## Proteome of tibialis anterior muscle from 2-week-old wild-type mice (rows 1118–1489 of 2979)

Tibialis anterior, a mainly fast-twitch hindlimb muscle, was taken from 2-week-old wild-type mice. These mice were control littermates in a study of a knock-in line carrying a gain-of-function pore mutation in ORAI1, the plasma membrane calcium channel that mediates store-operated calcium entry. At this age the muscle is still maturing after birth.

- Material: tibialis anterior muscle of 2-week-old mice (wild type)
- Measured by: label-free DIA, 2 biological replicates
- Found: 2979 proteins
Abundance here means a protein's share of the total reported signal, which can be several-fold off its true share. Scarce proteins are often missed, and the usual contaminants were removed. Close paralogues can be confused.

- Tardbp, TAR DNA-binding protein 43 | 54 ppm
- Acadsb, Short/branched chain specific acyl-CoA dehydrogenase, mitochondrial | 54 ppm
- Copb2, Coatomer subunit beta' | 54 ppm
- Me3, NADP-dependent malic enzyme, mitochondrial | 54 ppm
- Rcsd1, CapZ-interacting protein | 54 ppm
- Vps26b, Vacuolar protein sorting-associated protein 26B | 54 ppm
- Metap2, Methionine aminopeptidase 2 | 54 ppm
- Opa3, Optic atrophy 3 protein homolog | 54 ppm
- Clic5, Chloride intracellular channel protein 5 | 54 ppm
- Ilk, Scaffold protein ILK | 54 ppm
- Nit2, Omega-amidase NIT2 | 54 ppm
- Uqcc1, Ubiquinol-cytochrome c reductase complex assembly factor 1 | 54 ppm
- Hnrnpl, Heterogeneous nuclear ribonucleoprotein L | 54 ppm
- Khdrbs1, KH domain-containing, RNA-binding, signal transduction-associated protein 1 | 53 ppm
- Vwa8, von Willebrand factor A domain-containing protein 8 | 53 ppm
- Hmgcl, Hydroxymethylglutaryl-CoA lyase, mitochondrial | 53 ppm
- Arf6, ADP-ribosylation factor 6 | 53 ppm
- Sypl1, Synaptophysin-like protein 1 | 53 ppm
- Thop1, Thimet oligopeptidase | 53 ppm
- Rps6ka3, Ribosomal protein S6 kinase alpha-3 | 53 ppm
- Shmt2, Serine hydroxymethyltransferase, mitochondrial | 53 ppm
- Thbs4, Thrombospondin-4 | 53 ppm
- Asrgl1, Isoaspartyl peptidase/L-asparaginase | 53 ppm
- Psmd8, 26S proteasome non-ATPase regulatory subunit 8 | 53 ppm
- Tars1, Threonine--tRNA ligase 1, cytoplasmic | 53 ppm
- Rras, Ras-related protein R-Ras | 53 ppm
- Lims1, LIM and senescent cell antigen-like-containing domain protein 1 | 53 ppm
- Eif1, Eukaryotic translation initiation factor 1 | 53 ppm
- Hsd17b4, Peroxisomal multifunctional enzyme type 2 | 52 ppm
- Sf3b3, Splicing factor 3B subunit 3 | 52 ppm
- Rps15, Small ribosomal subunit protein uS19 | 52 ppm
- Timm50, Mitochondrial import inner membrane translocase subunit TIM50 | 52 ppm
- Eif6, Eukaryotic translation initiation factor 6 | 52 ppm
- Mmut, Methylmalonyl-CoA mutase, mitochondrial | 52 ppm
- Opa1, Dynamin-like GTPase OPA1, mitochondrial | 52 ppm
- Erp44, Endoplasmic reticulum resident protein 44 | 52 ppm
- QNG1, Queuosine 5'-phosphate N-glycosylase/hydrolase | 52 ppm
- Slc27a1, Long-chain fatty acid transport protein 1 | 52 ppm
- Tsn, Translin | 52 ppm
- Scrn3, Secernin-3 | 52 ppm
- Cand1, Cullin-associated NEDD8-dissociated protein 1 | 52 ppm
- Ethe1, Persulfide dioxygenase ETHE1, mitochondrial | 52 ppm
- Cnbp, CCHC-type zinc finger nucleic acid binding protein | 52 ppm
- Impdh2, Inosine-5'-monophosphate dehydrogenase 2 | 52 ppm
- Sub1, Activated RNA polymerase II transcriptional coactivator p15 | 52 ppm
- Tns1, Tensin-1 | 52 ppm
- Tmem167a, Protein kish-A | 52 ppm
- Atp6v1a, V-type proton ATPase catalytic subunit A | 51 ppm
- Atp6v1c1, V-type proton ATPase subunit C 1 | 51 ppm
- Dnm2, Dynamin-2 | 51 ppm
- Ptgr3, Prostaglandin reductase-3 | 51 ppm
- Myo18a, Unconventional myosin-XVIIIa | 51 ppm
- Abce1, ATP-binding cassette sub-family E member 1 | 51 ppm
- Nploc4, Nuclear protein localization protein 4 homolog | 51 ppm
- Emc4, ER membrane protein complex subunit 4 | 51 ppm
- Cutc, Copper homeostasis protein cutC homolog | 51 ppm
- Septin2, Septin-2 | 51 ppm
- Pgls, 6-phosphogluconolactonase | 51 ppm
- Rad23b, UV excision repair protein RAD23 homolog B | 51 ppm
- Vars1, Valine--tRNA ligase | 51 ppm
- Ppp1r7, Protein phosphatase 1 regulatory subunit 7 | 51 ppm
- Coro1c, Coronin-1C | 50 ppm
- Fbxo40, F-box only protein 40 | 50 ppm
- Arl1, ADP-ribosylation factor-like protein 1 | 50 ppm
- Romo1, Reactive oxygen species modulator 1 | 50 ppm
- Mbnl1, Muscleblind-like protein 1 | 50 ppm
- Lta4h, Leukotriene A-4 hydrolase | 50 ppm
- Aamdc, Mth938 domain-containing protein | 50 ppm
- Trip10, Cdc42-interacting protein 4 | 50 ppm
- Rpl39, Large ribosomal subunit protein eL39 | 50 ppm
- Ppm1b, Protein phosphatase 1B | 50 ppm
- Lman1, Protein ERGIC-53 | 49 ppm
- Eif2a, Eukaryotic translation initiation factor 2A | 49 ppm
- Dnajc3, DnaJ homolog subfamily C member 3 | 49 ppm
- Lars1, Leucine--tRNA ligase, cytoplasmic | 49 ppm
- Lama4, Laminin subunit alpha-4 | 49 ppm
- Ppp3cb, Serine/threonine-protein phosphatase 2B catalytic subunit beta isoform | 49 ppm
- Phpt1, 14 kDa phosphohistidine phosphatase | 49 ppm
- Pm20d2, Xaa-Arg dipeptidase | 49 ppm
- Gpcpd1, Glycerophosphocholine phosphodiesterase GPCPD1 | 49 ppm
- Ppp2r5a, Serine/threonine-protein phosphatase 2A 56 kDa regulatory subunit alpha isoform | 49 ppm
- Sacm1l, Phosphatidylinositol-3-phosphatase SAC1 | 49 ppm
- Bag6, Large proline-rich protein BAG6 | 49 ppm
- Ganab, Neutral alpha-glucosidase AB | 49 ppm
- Copb1, Coatomer subunit beta | 49 ppm
- Uchl3, Ubiquitin carboxyl-terminal hydrolase isozyme L3 | 49 ppm
- Pdcd6ip, Programmed cell death 6-interacting protein | 49 ppm
- Ruvbl2, RuvB-like 2 | 49 ppm
- Metap1, Methionine aminopeptidase 1 | 49 ppm
- Kgd4, Alpha-ketoglutarate dehydrogenase component 4 | 49 ppm
- Mapk12, Mitogen-activated protein kinase 12 | 48 ppm
- Rbbp7, Histone-binding protein RBBP7 | 48 ppm
- Esyt1, Extended synaptotagmin-1 | 48 ppm
- Sec11a, Signal peptidase complex catalytic subunit SEC11A | 48 ppm
- Lemd2, LEM domain-containing protein 2 | 48 ppm
- Lamp2, Lysosome-associated membrane glycoprotein 2 | 48 ppm
- Mlip, Muscular LMNA-interacting protein | 48 ppm
- Adrm1, Proteasomal ubiquitin receptor ADRM1 | 48 ppm
- Sirt2, NAD-dependent protein deacetylase sirtuin-2 | 48 ppm
- Dcaf8, DDB1- and CUL4-associated factor 8 | 48 ppm
- Tmpo, Lamina-associated polypeptide 2, isoforms alpha/zeta | 48 ppm
- Kng1, Kininogen-1 | 48 ppm
- Calm1/Calm2/Calm3, Calmodulin-1 | 48 ppm
- Dhrs4, Dehydrogenase/reductase SDR family member 4 | 48 ppm
- Mrpl4, Large ribosomal subunit protein uL4m | 48 ppm
- Pdap1, 28 kDa heat- and acid-stable phosphoprotein | 48 ppm
- Vbp1, Prefoldin subunit 3 | 48 ppm
- Farsa, Phenylalanine--tRNA ligase alpha subunit | 48 ppm
- Rps29, Small ribosomal subunit protein uS14 | 48 ppm
- Strap, Serine-threonine kinase receptor-associated protein | 48 ppm
- Xpnpep1, Xaa-Pro aminopeptidase 1 | 47 ppm
- Eif4g2, Eukaryotic translation initiation factor 4 gamma 2 | 47 ppm
- Septin11, Septin-11 | 47 ppm
- Ufd1, Ubiquitin recognition factor in ER-associated degradation protein 1 | 47 ppm
- Vwa5a, von Willebrand factor A domain-containing protein 5A | 47 ppm
- Smtnl1, Smoothelin-like protein 1 | 47 ppm
- Fahd2a, Oxaloacetate tautomerase Fahd2a, mitochondrial | 47 ppm
- Mcam, Cell surface glycoprotein MUC18 | 47 ppm
- Impa1, Inositol monophosphatase 1 | 47 ppm
- Sparc, SPARC | 47 ppm
- Mccc2, Methylcrotonoyl-CoA carboxylase beta chain, mitochondrial | 47 ppm
- Ankrd2, Ankyrin repeat domain-containing protein 2 | 47 ppm
- Aarsd1, Alanyl-tRNA editing protein Aarsd1 | 47 ppm
- Uchl5, Ubiquitin carboxyl-terminal hydrolase isozyme L5 | 47 ppm
- Arl3, ADP-ribosylation factor-like protein 3 | 47 ppm
- Gfm1, Elongation factor G, mitochondrial | 47 ppm
- Mapre3, Microtubule-associated protein RP/EB family member 3 | 47 ppm
- Nudt3, Diphosphoinositol polyphosphate phosphohydrolase 1 | 47 ppm
- Ppat, Amidophosphoribosyltransferase | 47 ppm
- Bcl2l13, Bcl-2-like protein 13 | 47 ppm
- Cops4, COP9 signalosome complex subunit 4 | 47 ppm
- Ssbp1, Single-stranded DNA-binding protein, mitochondrial | 47 ppm
- Plg, Plasminogen | 47 ppm
- Sri, Sorcin | 47 ppm
- Tor1aip1, Torsin-1A-interacting protein 1 | 47 ppm
- Glul, Glutamine synthetase | 47 ppm
- Ehbp1l1, EH domain-binding protein 1-like protein 1 | 46 ppm
- Lmod3, Leiomodin-3 | 46 ppm
- Clip1, CAP-Gly domain-containing linker protein 1 | 46 ppm
- Uchl1, Ubiquitin carboxyl-terminal hydrolase isozyme L1 | 46 ppm
- Hars1, Histidine--tRNA ligase, cytoplasmic | 46 ppm
- Adprh, ADP-ribosylhydrolase ARH1 | 46 ppm
- Nqo2, Ribosyldihydronicotinamide dehydrogenase [quinone] | 46 ppm
- Gsto1, Glutathione S-transferase omega-1 | 46 ppm
- Atp2b1, Plasma membrane calcium-transporting ATPase 1 | 46 ppm
- Hdhd5, Haloacid dehalogenase-like hydrolase domain-containing 5 | 46 ppm
- Cops2, COP9 signalosome complex subunit 2 | 46 ppm
- Snx2, Sorting nexin-2 | 46 ppm
- Ipo7, Importin-7 | 46 ppm
- Synpo, Synaptopodin | 46 ppm
- Bckdha, 2-oxoisovalerate dehydrogenase subunit alpha, mitochondrial | 46 ppm
- Snu13, NHP2-like protein 1 | 46 ppm
- Tst, Thiosulfate sulfurtransferase | 46 ppm
- Alyref, THO complex subunit 4 | 46 ppm
- Mrps34, Small ribosomal subunit protein mS34 | 46 ppm
- Wfs1, Wolframin | 46 ppm
- Mff, Mitochondrial fission factor | 46 ppm
- Map3k20, Mitogen-activated protein kinase kinase kinase 20 | 46 ppm
- Man2a2, Alpha-mannosidase 2x | 46 ppm
- Smyd2, N-lysine methyltransferase SMYD2 | 45 ppm
- Mrps21, Small ribosomal subunit protein bS21m | 45 ppm
- Cops7a, COP9 signalosome complex subunit 7a | 45 ppm
- Hyou1, Hypoxia up-regulated protein 1 | 45 ppm
- Osbp, Oxysterol-binding protein 1 | 45 ppm
- Serpinb1a, Leukocyte elastase inhibitor A | 45 ppm
- Poldip2, Polymerase delta-interacting protein 2 | 45 ppm
- Serpinc1, Antithrombin-III | 45 ppm
- Ngly1, Peptide-N(4)-(N-acetyl-beta-glucosaminyl)asparagine amidase | 45 ppm
- Mrpl14, Large ribosomal subunit protein uL14m | 45 ppm
- Usp9x, Ubiquitin carboxyl-terminal hydrolase 9X | 45 ppm
- Skic8, Superkiller complex protein 8 | 45 ppm
- Cav2, Caveolin-2 | 45 ppm
- Msra, Mitochondrial peptide methionine sulfoxide reductase | 45 ppm
- Fabp5, Fatty acid-binding protein 5 | 45 ppm
- Actr1a, Alpha-centractin | 45 ppm
- Spcs2, Signal peptidase complex subunit 2 | 45 ppm
- Pdcd6, Programmed cell death protein 6 | 45 ppm
- Ptgr2, Prostaglandin reductase 2 | 45 ppm
- Ktn1, Kinectin | 45 ppm
- Cnpy2, Protein canopy homolog 2 | 44 ppm
- Ube2i, SUMO-conjugating enzyme UBC9 | 44 ppm
- Twf2, Twinfilin-2 | 44 ppm
- Prg2, Bone marrow proteoglycan | 44 ppm
- Fkbp9, Peptidyl-prolyl cis-trans isomerase FKBP9 | 44 ppm
- Pepd, Xaa-Pro dipeptidase | 44 ppm
- Ufc1, Ubiquitin-fold modifier-conjugating enzyme 1 | 44 ppm
- Crkl, Crk-like protein | 44 ppm
- Matr3, Matrin-3 | 44 ppm
- Chpt1, Cholinephosphotransferase 1 | 44 ppm
- Arpc3, Actin-related protein 2/3 complex subunit 3 | 44 ppm
- Ppp2r2a, Serine/threonine-protein phosphatase 2A 55 kDa regulatory subunit B alpha isoform | 43 ppm
- Cdc37, Hsp90 co-chaperone Cdc37 | 43 ppm
- Aldh1l2, Mitochondrial 10-formyltetrahydrofolate dehydrogenase | 43 ppm
- Czib, CXXC motif containing zinc binding protein | 43 ppm
- Tmem126a, Transmembrane protein 126A | 43 ppm
- Plcb4, 1-phosphatidylinositol 4,5-bisphosphate phosphodiesterase | 43 ppm
- Fkbp10, Peptidyl-prolyl cis-trans isomerase FKBP10 | 43 ppm
- Ddah2, Putative hydrolase DDAH2 | 43 ppm
- Preb, Guanine nucleotide-exchange factor SEC12 | 43 ppm
- Bles03, UPF0696 protein C11orf68 homolog | 43 ppm
- Nedd8, Ubiquitin-like protein NEDD8 | 43 ppm
- Eif3m, Eukaryotic translation initiation factor 3 subunit M | 43 ppm
- Cnrip1, CB1 cannabinoid receptor-interacting protein 1 | 43 ppm
- Dnaja4, DnaJ homolog subfamily A member 4 | 43 ppm
- Cotl1, Coactosin-like protein | 43 ppm
- Rab3a, Ras-related protein Rab-3A | 43 ppm
- Cars1, Cysteine--tRNA ligase, cytoplasmic | 43 ppm
- Timm21, Mitochondrial import inner membrane translocase subunit Tim21 | 43 ppm
- Ca2, Carbonic anhydrase 2 | 43 ppm
- Ssr3, Translocon-associated protein subunit gamma | 43 ppm
- Ghitm, Growth hormone-inducible transmembrane protein | 43 ppm
- Cul4a, Cullin-4A | 43 ppm
- Csnk1a1, Casein kinase I isoform alpha | 43 ppm
- Cd81, CD81 antigen | 42 ppm
- Ruvbl1, RuvB-like 1 | 42 ppm
- Ranbp1, Ran-specific GTPase-activating protein | 42 ppm
- Lrrc47, Leucine-rich repeat-containing protein 47 | 42 ppm
- Pmm2, Phosphomannomutase 2 | 42 ppm
- Fscn1, Fascin | 42 ppm
- Lman2, Vesicular integral-membrane protein VIP36 | 42 ppm
- H6pd, GDH/6PGL endoplasmic bifunctional protein | 42 ppm
- Usp47, Ubiquitin carboxyl-terminal hydrolase 47 | 42 ppm
- Gmps, GMP synthase [glutamine-hydrolyzing] | 42 ppm
- Pptc7, Protein phosphatase PTC7 homolog | 42 ppm
- Slc44a2, Choline transporter-like protein 2 | 42 ppm
- Gart, Trifunctional purine biosynthetic protein adenosine-3 | 42 ppm
- Ddx3y, ATP-dependent RNA helicase DDX3Y | 42 ppm
- Ptges3l, Putative protein PTGES3L | 42 ppm
- Abcc9, ATP-binding cassette sub-family C member 9 | 42 ppm
- Nap1l1, Nucleosome assembly protein 1-like 1 | 42 ppm
- Sumo2, Small ubiquitin-related modifier 2 | 42 ppm
- Clptm1, Putative lipid scramblase CLPTM1 | 42 ppm
- Nras, GTPase NRas | 42 ppm
- Selenot, Thioredoxin reductase-like selenoprotein T | 41 ppm
- Emilin1, EMILIN-1 | 41 ppm
- Itpa, Inosine triphosphate pyrophosphatase | 41 ppm
- Lcmt1, Leucine carboxyl methyltransferase 1 | 41 ppm
- Gcn1, Stalled ribosome sensor GCN1 | 41 ppm
- Bzw1, eIF5-mimic protein 2 | 41 ppm
- Usp15, Ubiquitin carboxyl-terminal hydrolase 15 | 41 ppm
- Caprin1, Caprin-1 | 41 ppm
- Adh1, Alcohol dehydrogenase 1 | 41 ppm
- Mrpl55, Large ribosomal subunit protein mL55 | 41 ppm
- Aoc3, Amine oxidase [copper-containing] 3 | 41 ppm
- Sec31a, Protein transport protein Sec31A | 41 ppm
- Mfn1, Mitofusin-1 | 41 ppm
- Gsr, Glutathione reductase, mitochondrial | 41 ppm
- Mrps5, Small ribosomal subunit protein uS5m | 41 ppm
- Grb2, Growth factor receptor-bound protein 2 | 41 ppm
- Gpt2, Alanine aminotransferase 2 | 41 ppm
- Mapk3, Mitogen-activated protein kinase 3 | 41 ppm
- Abcb7, Iron-sulfur clusters transporter ABCB7, mitochondrial | 41 ppm
- Mrpl38, Large ribosomal subunit protein mL38 | 41 ppm
- Csde1, Cold shock domain-containing protein E1 | 40 ppm
- Bpgm, Bisphosphoglycerate mutase | 40 ppm
- Eif4e, Eukaryotic translation initiation factor 4E | 40 ppm
- Sf3a3, Splicing factor 3A subunit 3 | 40 ppm
- Popdc2, Popeye domain-containing protein 2 | 40 ppm
- Ablim2, Actin-binding LIM protein 2 | 40 ppm
- Sec61a1, Protein transport protein Sec61 subunit alpha isoform 1 | 40 ppm
- Gphn, Gephyrin | 40 ppm
- Coro6, Coronin-6 | 40 ppm
- Purb, Transcriptional regulator protein Pur-beta | 40 ppm
- Scarb2, Lysosome membrane protein 2 | 40 ppm
- Hmgn2, Non-histone chromosomal protein HMG-17 | 40 ppm
- Sgcb, Beta-sarcoglycan | 40 ppm
- Prkacb, cAMP-dependent protein kinase catalytic subunit beta | 40 ppm
- Gde1, Glycerophosphodiester phosphodiesterase 1 | 40 ppm
- Bcs1l, Mitochondrial chaperone BCS1 | 40 ppm
- Hspb3, Heat shock protein beta-3 | 40 ppm
- Gaa, Lysosomal alpha-glucosidase | 40 ppm
- Dusp23, Dual specificity protein phosphatase 23 | 40 ppm
- Ddx6, Probable ATP-dependent RNA helicase DDX6 | 40 ppm
- Map2k4, Dual specificity mitogen-activated protein kinase kinase 4 | 40 ppm
- Memo1, Protein MEMO1 | 40 ppm
- Pcyt1a, Choline-phosphate cytidylyltransferase A | 40 ppm
- Pacsin2, Protein kinase C and casein kinase substrate in neurons protein 2 | 40 ppm
- Pgrmc2, Membrane-associated progesterone receptor component 2 | 40 ppm
- Mrpl45, Large ribosomal subunit protein mL45 | 39 ppm
- Prkcsh, Glucosidase 2 subunit beta | 39 ppm
- Tmed5, Transmembrane emp24 domain-containing protein 5 | 39 ppm
- Apoh, Beta-2-glycoprotein 1 | 39 ppm
- Cpa3, Mast cell carboxypeptidase A | 39 ppm
- Eif5, Eukaryotic translation initiation factor 5 | 39 ppm
- Isca2, Iron-sulfur cluster assembly 2 homolog, mitochondrial | 39 ppm
- Rcn3, Reticulocalbin-3 | 39 ppm
- Strn3, Striatin-3 | 39 ppm
- Mrpl47, Large ribosomal subunit protein uL29m | 39 ppm
- Srpra, Signal recognition particle receptor subunit alpha | 39 ppm
- Pecam1, Platelet endothelial cell adhesion molecule | 39 ppm
- Dpysl3, Dihydropyrimidinase-related protein 3 | 39 ppm
- Crot, Peroxisomal carnitine O-octanoyltransferase | 39 ppm
- Mgll, Monoglyceride lipase | 39 ppm
- Acad12, Acyl-Coenzyme A dehydrogenase family, member 12 | 39 ppm
- Sar1a, Small COPII coat GTPase SAR1A | 39 ppm
- Fam210a, Protein FAM210A | 39 ppm
- Pitrm1, Presequence protease, mitochondrial | 39 ppm
- Mrps23, Small ribosomal subunit protein mS23 | 39 ppm
- Isyna1, Inositol-3-phosphate synthase 1 | 39 ppm
- Txnrd1, Thioredoxin reductase 1, cytoplasmic | 39 ppm
- Timm23, Mitochondrial import inner membrane translocase subunit Tim23 | 39 ppm
- Dad1, Dolichyl-diphosphooligosaccharide--protein glycosyltransferase subunit DAD1 | 39 ppm
- Hmox2, Heme oxygenase 2 | 39 ppm
- Hdac2, Histone deacetylase 2 | 39 ppm
- Mtatp6, ATP synthase F(0) complex subunit a | 39 ppm
- Flot2, Flotillin-2 | 39 ppm
- Prune1, Exopolyphosphatase PRUNE1 | 39 ppm
- Dhx15, ATP-dependent RNA helicase DHX15 | 39 ppm
- Mrrf, Ribosome-recycling factor, mitochondrial | 38 ppm
- Clec3b, Tetranectin | 38 ppm
- Dctn1, Dynactin subunit 1 | 38 ppm
- Rrbp1, Ribosome-binding protein 1 | 38 ppm
- Rraga, Ras-related GTP-binding protein A | 38 ppm
- Cbr4, 3-oxoacyl-[acyl-carrier-protein] reductase | 38 ppm
- Eif3i, Eukaryotic translation initiation factor 3 subunit I | 38 ppm
- Tsfm, Elongation factor Ts, mitochondrial | 38 ppm
- Ago2, Protein argonaute-2 | 38 ppm
- Ppm1a, Protein phosphatase 1A | 38 ppm
- Ufm1, Ubiquitin-fold modifier 1 | 38 ppm
- Sntb1, Beta-1-syntrophin | 38 ppm
- Glod4, Glyoxalase domain-containing protein 4 | 38 ppm
- Apoa4, Apolipoprotein A-IV | 38 ppm
- Mapre1, Microtubule-associated protein RP/EB family member 1 | 38 ppm
- Itgb1bp2, Integrin beta-1-binding protein 2 | 38 ppm
- Tmem33, Transmembrane protein 33 | 38 ppm
- Serpina3k, Serine protease inhibitor A3K | 38 ppm
- Emc3, ER membrane protein complex subunit 3 | 38 ppm
- Ubac1, Ubiquitin-associated domain-containing protein 1 | 38 ppm
- Scn4a, Sodium channel protein type 4 subunit alpha | 38 ppm
- Blvrb, Flavin reductase (NADPH) | 38 ppm
- Rtn3, Reticulon-3 | 38 ppm
- Ighg2b, Immunoglobulin heavy constant gamma 2B | 38 ppm
- Nmt1, Glycylpeptide N-tetradecanoyltransferase 1 | 38 ppm
- Rpl37a, Large ribosomal subunit protein eL43 | 38 ppm
- Snrnp40, U5 small nuclear ribonucleoprotein 40 kDa protein | 38 ppm
- Psmb7, Proteasome subunit beta type-7 | 37 ppm
- Mtap, S-methyl-5'-thioadenosine phosphorylase | 37 ppm
- Smpx, Small muscular protein | 37 ppm
- Mtnd5, NADH-ubiquinone oxidoreductase chain 5 | 37 ppm
- Ptbp1, Polypyrimidine tract-binding protein 1 | 37 ppm
- Acss1, Acetyl-coenzyme A synthetase 2-like, mitochondrial | 37 ppm
- Safb, Scaffold attachment factor B1 | 37 ppm
- Btf3, Transcription factor BTF3 | 37 ppm
- Cacng6, Voltage-dependent calcium channel gamma-6 subunit | 37 ppm
- Hprt1, Hypoxanthine-guanine phosphoribosyltransferase | 37 ppm
- Pdk1, [Pyruvate dehydrogenase (acetyl-transferring)] kinase isozyme 1, mitochondrial | 37 ppm
- Mrpl21, Large ribosomal subunit protein bL21m | 37 ppm
- Gstz1, Maleylacetoacetate isomerase | 37 ppm
- Lgmn, Legumain | 37 ppm
- Map2k2, Dual specificity mitogen-activated protein kinase kinase 2 | 37 ppm
- Mrpl16, Large ribosomal subunit protein uL16m | 37 ppm
- Tfam, Transcription factor A, mitochondrial | 37 ppm
- Abcb8, Mitochondrial potassium channel ATP-binding subunit | 37 ppm
- Tpsb2, Tryptase beta-2 | 37 ppm
- Eif1ax, Eukaryotic translation initiation factor 1A, X-chromosomal | 37 ppm
- Ppp1r12b, Protein phosphatase 1 regulatory subunit 12B | 37 ppm
- U2af2, Splicing factor U2AF 65 kDa subunit | 37 ppm
- Aco1, Cytoplasmic aconitate hydratase | 37 ppm
- Ap1b1, AP-1 complex subunit beta-1 | 37 ppm
- Dhrs1, Dehydrogenase/reductase SDR family member 1 | 37 ppm
- Ap1g1, AP-1 complex subunit gamma-1 | 36 ppm
- Tra2b, Transformer-2 protein homolog beta | 36 ppm
- Anxa7, Annexin A7 | 36 ppm
- Drg2, Developmentally-regulated GTP-binding protein 2 | 36 ppm
- Dync1i2, Cytoplasmic dynein 1 intermediate chain 2 | 36 ppm
- Add3, Gamma-adducin | 36 ppm
- Mvp, Major vault protein | 36 ppm
- Uba2, SUMO-activating enzyme subunit 2 | 36 ppm
- Dnajb4, DnaJ homolog subfamily B member 4 | 36 ppm
- Fahd1, Oxaloacetate tautomerase FAHD1, mitochondrial | 36 ppm
- Nfic, Nuclear factor 1 C-type | 36 ppm
- Dcun1d2, DCN1-like protein 2 | 36 ppm